## LOC100282189 Thioredoxin-like protein CDSP32 chloroplastic, Zea mays [B4FTP2]

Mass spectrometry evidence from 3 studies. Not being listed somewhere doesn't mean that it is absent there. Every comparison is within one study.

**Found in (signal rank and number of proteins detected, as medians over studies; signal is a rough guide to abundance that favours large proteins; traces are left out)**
* leaf: #770 of 1600 (2 studies, 610 to 930)

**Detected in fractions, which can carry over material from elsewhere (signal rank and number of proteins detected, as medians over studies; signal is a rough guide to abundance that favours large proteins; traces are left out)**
* leaf, depleted of abundant proteins: #530 of 2100 (1 study)

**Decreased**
* drought (10 days) vs well-watered, in inbred B73 [RuBisCO-depleted leaf extracts of maize inbred B73]: 2.5-fold (n=3)
* PEG osmotic stress vs control in sensitive line [leaves of popcorn maize seedlings of the osmotic-sensitive inbred line 1877-3]: 7.2-fold (n=3)